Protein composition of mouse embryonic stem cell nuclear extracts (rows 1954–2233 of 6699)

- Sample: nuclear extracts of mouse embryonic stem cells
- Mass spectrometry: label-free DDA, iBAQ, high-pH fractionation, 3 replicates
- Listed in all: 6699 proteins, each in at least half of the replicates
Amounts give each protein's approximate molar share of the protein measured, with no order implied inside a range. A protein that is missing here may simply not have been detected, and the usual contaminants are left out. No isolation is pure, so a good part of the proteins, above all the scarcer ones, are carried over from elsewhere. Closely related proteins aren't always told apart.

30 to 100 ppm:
- Actn1
- Adar
- Add3
- Afg2a
- Afg3l1
- Agpat5
- Akap12
- Anapc4
- Anapc5
- Ankle2
- Ap1b1
- Ap2s1
- Aptx
- Arid3b
- Arl6ip4
- Arl8b
- Atad5
- Atp1b1
- Atp6v0d1
- Atp6v1d
- Baz1a
- Bccip
- Bclaf3
- Blm
- Bnip3l
- Brms1
- Brms1l
- Bzw2
- C1d
- Caap1
- Ccna2
- Ccnb2
- Ccnt2
- Cdc26
- Cdh1
- Cdk5rap3
- Cecr2
- Cenpf
- Cep55
- Cetn3
- Chd1l
- Chd7
- Chmp2a
- Chmp5
- Ciapin1
- Clk1
- Cmtr1
- Cnn2
- Cnot10
- Cops3
- Cox10
- Cox15
- Cox7a2l
- Cwf19l1
- Cyfip1
- Ddrgk1
- Dhx16
- Dmrtc1c2
- Eaf1
- Efhd1
- Eif2d
- Eif3k
- Eif4a2
- Eif4e2
- Emc3
- Emc6
- Emsy
- Eps8
- Eral1
- Esco2
- Ess2
- Fam76b
- Fasn
- Fbxl19
- Fbxo28
- Fh
- Flot1
- Foxp1
- Fsd1
- Fyttd1
- Gga3
- Gm17067
- Gnai3
- Gnas
- Gng7
- Golgb1
- Gorasp2
- Gosr1
- Gpx4
- Grpel1
- Gsta4
- Gtf2h4
- Gtf3c2
- Gtf3c3
- Gtf3c4
- Gtf3c5
- H2bc26/H2bu2
- Hgs
- Hip1
- Hmgn2
- Hmgxb4
- Hsph1
- Hyou1
- Iars1
- Ilk
- Impact
- Ino80c
- Ints11
- Ints14
- Ints2
- Ints5
- Ipo7
- Jmjd6
- Jpt2
- Kat6b
- Kif18b
- Klf2
- Klf4
- Kmt2b
- Kpna1
- L3mbtl2
- Leng8
- Lman1
- Lrpap1
- Lsm8
- Map1b
- Map1s
- Mccc1
- Mccc2
- Mcl1
- Mcts2
- Med1
- Med26
- Med28
- Med8
- Med9
- Mepce
- Mettl16
- Mettl3
- Mff
- Mgmt
- Mkrn1
- Mrpl3
- Mrpl53
- Mrpl54
- Mrpl55
- Mrps10
- Mrps16
- Mrps18b
- Mtnap1
- Mycbp
- Naa15
- Nars1
- Ncapd3
- Ncaph2
- Ncor1
- Ndc80
- Nde1
- Ndufa3
- Ndufs7
- Nefl
- Nelfb
- Nkapd1
- Nomo1
- Nsl1
- Nxt1
- Ogdhl
- Pcf11
- Pdia5
- Pdzd4
- Pebp1
- Pfdn5
- Phf10
- Phgdh
- Phip
- Plaa
- Pnisr
- Pnkd
- Polr2l
- Ppa1
- Prdx2
- Prdx6
- Prim1
- Prkrip1
- Prph
- Psma2
- Psma7
- Psmb1
- Psmd1
- Psmd6
- Ptpn6
- Pum2
- Q3U6N9 UPF0488 protein C8orf33 homolog
- Rab1b
- Rab8a
- Rad18
- Rad51ap1
- Rbm45
- Rbmx2
- Rcor1
- Rer1
- Resf1
- Rhot2
- Rlim
- Rmi1
- Rpl37a
- Rpp38
- Rsrc1
- Rtf1
- S100pbp
- Scaf1
- Scd2
- Setdb1
- Sfswap
- Sgo1
- Sirt6
- Slc16a1
- Slc39a7
- Slc7a5
- Smc5
- Smn1
- Smtn
- Sntb2
- Spen
- Spg7
- Srcap
- Stam
- Stam2
- Stau1
- Stx12
- Stx8
- Suclg1
- Tacc3
- Taf1
- Taf8
- Tars1
- Thy1
- Tia1
- Timm17a
- Tln1
- Tmem201
- Tmsb10
- Tns3
- Toe1
- Tomm5
- Top2b
- Tprn
- Trmt10c
- Ttf2
- Txnl1
- Ube2s
- Ube2v1
- Ubl5
- Ubxn7
- Uchl3/Uchl4
- Ufl1
- Umps
- Uri1
- Use1
- Uso1
- Vezf1
- Vma22
- Vps26a
- Vps29
- Wasf2
- Washc2
- Wdr83os
- Xrcc5
- Yes1
- Yipf5
- Zfp740
- Zfp808
- Zfp978
- Zfp999
- Zic2
- Znf428
- Znf518b
- Znf706
- Znf710
- Zyx